## Hordeum vulgare M0WW19, Xylose isomerase

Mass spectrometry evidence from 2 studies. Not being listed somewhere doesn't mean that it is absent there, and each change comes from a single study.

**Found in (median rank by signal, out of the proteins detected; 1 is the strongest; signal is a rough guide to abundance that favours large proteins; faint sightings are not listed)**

  shoot	#540 of 1800 (1 study)
  root	#680 of 1900 (1 study)
  root tip	#1000 of 3900 (1 study)

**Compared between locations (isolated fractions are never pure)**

  Hordeum vulgare; shoot vs root, untreated: 1.6-fold higher (n=3)